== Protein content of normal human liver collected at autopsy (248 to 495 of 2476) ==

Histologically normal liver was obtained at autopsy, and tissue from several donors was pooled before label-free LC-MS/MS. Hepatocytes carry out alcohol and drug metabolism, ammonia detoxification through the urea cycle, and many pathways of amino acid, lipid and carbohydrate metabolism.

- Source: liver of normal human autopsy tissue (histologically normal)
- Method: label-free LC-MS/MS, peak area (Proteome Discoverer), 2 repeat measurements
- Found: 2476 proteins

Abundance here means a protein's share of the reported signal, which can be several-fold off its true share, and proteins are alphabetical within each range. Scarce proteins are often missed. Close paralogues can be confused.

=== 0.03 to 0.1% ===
AADAC; ACADS; ACAT2; ACO2; ACOT1; ACOT13; ACOX1; ACOX2; ACSL5; AGL; AHCY; AIFM1; AK2; AK3; AKR1D1; AKR7A2; ALAD; ALDH3A1; ALDH3B1; ALDH5A1; ALDH8A1; ANXA5.
APMAP; ARHGDIA; ATP5F1C; ATP5F1D; ATP5PB; ATP5PD; ATP5PO; BAAT; BCKDHB; C3; C4A; C4B; CA1; CANX; CBSL; CD81; CENPF; CLTC; CMBL; CNDP2; COL6A3; COX4I1.
COX6A1; COX7C; CRYL1; CTH; CTSD; CYC1; CYP2C8; CYP3A4; CYP3A5; CYP3A7; CYP4A11; CYP4F2; DES; DLD; DMGDH; DPYS; DPYSL3; ECHDC2; ECI2; EEF1G; EEF2; ERP29.
ESD; FAM186B; FDPS; FGA; FGG; FMO4; FTL; GANAB; GCHFR; GLDC; GNMT; GPT; GPT2; HGD; HINT1; HNRNPA2B1; HNRNPD; HNRNPK; HSD11B1; HSP90AA5P; HSP90AB3P; HSPB1.
IGHA1; IGHG2; IVD; KHK; KRT2; KRT4; KRT5; KRT6A; KRT6B; KRT7; KRT73; KRT77; KRT85; LAP3; LDHB; LGALS1; LGALS4; LMNA; LSS; MAOA; MAOB; MAT2A.
MMUT; MTARC2; MTCH2; MYH11; MYH14; MYL6; MYO10; MYO1B; NDRG2; NIT2; NNMT; NNT; ORM1; OTC; PAH; PARK7; PBLD; PCBP1; PCCB; PCK2; PGD; PGK2.
PGRMC1; PHGDH; PIPOX; PKM; PON1; PON3; POR; PRDX4; PRKCSH; PRPH; PSMA5; PSME2; PTMS; PYGB; PYGM; QDPR; RAB12; RAB15; RAB30; RAB35; RAB37; RAB3B.
RAB43; RAB4A; RAB4B; RAB6A; RAB6B; RACK1; RBP4; REEP6; RPL11; RPL12; RPL18; RPL22; RPL23; RPL23A; RPL27; RPL27A; RPL38; RPL7A; RPLP0; RPN2; RPS2; RPS20.
RPS3; RPS8; RRBP1; SCAMP2; SCCPDH; SCP2; SDHA; SDHB; SEC14L2; SERPINA1; SFN; SFXN1; SHMT2; SLC25A1; SLC25A10; SLC25A12; SLC25A3; SLC39A14; SLC4A1; SOD2; SPTAN1; ST13.
TALDO1; TGM2; TKT; TMEM205; TPM1; TPM2; TPM3; TPM4; TPP1; TRAP1; TUBB3; TXNDC5; UGT1A4; UGT1A9; UGT2B15; UPB1; UQCRC1; UQCRC2; UQCRH; VCP; VDAC1; VDAC2.
YWHAB; YWHAG; YWHAH; YWHAQ.

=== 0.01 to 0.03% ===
CPT2; CRMP1; CSTB; CYP1A2; CYP2D6; CYP4F3; ECHDC3; FAHD1; GDI2; HNRNPU; HSD17B11; PSMA7.
PSMA8; PSME1; RAB14; RAB1B; RPL29; RPL6; RPL7; SAR1B; SLC25A20; SQOR; SURF4; TXN.